## KAR1 Cell division control protein KAR1, Saccharomyces cerevisiae

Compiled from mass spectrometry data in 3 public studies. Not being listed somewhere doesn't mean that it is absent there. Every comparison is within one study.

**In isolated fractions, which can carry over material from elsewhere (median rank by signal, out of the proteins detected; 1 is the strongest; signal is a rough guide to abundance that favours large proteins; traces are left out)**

cultured cells, chromatin [rank 1000 of 4600 (1 study)]

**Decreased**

chromatin fraction of alpha-factor G1-arrested Saccharomyces cerevisiae cells; Zeocin vs untreated, in wild-type cells: 2.3× (n=3)

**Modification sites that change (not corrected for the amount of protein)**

S216 phosphorylation (P11927): Saccharomyces cerevisiae wild-type cells grown in synthetic dextrose complete medium; nitrogen starvation vs exponential growth, wild type: 1.6× higher (n=6)